Plasmodium falciparum PF3D7_1113400 (Ubiquitin domain-containing protein DSK2, putative)

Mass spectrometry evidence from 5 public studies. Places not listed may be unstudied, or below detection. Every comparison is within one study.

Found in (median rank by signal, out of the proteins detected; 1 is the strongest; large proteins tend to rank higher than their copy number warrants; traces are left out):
* stage V gametocytes; rank 140 of 2300 (1 study)
* cultured cells; rank 280 of 3800 (2 studies, 150 to 410)
* asexual blood stage (Plasmodium falciparum with Homo sapiens); rank 370 of 5900 (1 study)
* cultured cells (Plasmodium falciparum with Homo sapiens); rank 1000 of 2500 (1 study)
* gametocytes; rank 1900 of 4300 (1 study)